# Plasmodium falciparum Uncharacterized protein (PF3D7_0703000) [Q8IC40]

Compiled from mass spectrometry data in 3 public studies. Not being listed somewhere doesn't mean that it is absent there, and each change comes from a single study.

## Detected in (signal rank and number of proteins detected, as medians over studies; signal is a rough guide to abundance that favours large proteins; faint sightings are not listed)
gametocytes — rank 940 of 4300 (1 study)
cultured cells — rank 2300 of 3900 (2 studies)

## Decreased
GD1 knockout vs wild type, day 5, in Plasmodium falciparum gametocytes in cultured human red blood cells: 1.6x (n=5)

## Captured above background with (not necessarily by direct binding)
SPM3-BirA*-GFP pull-down vs parental control pull-down, in streptavidin pull-downs from Plasmodium falciparum 3D7-iGP stage III gametocytes grown in human erythrocytes: 2.3x (n=3)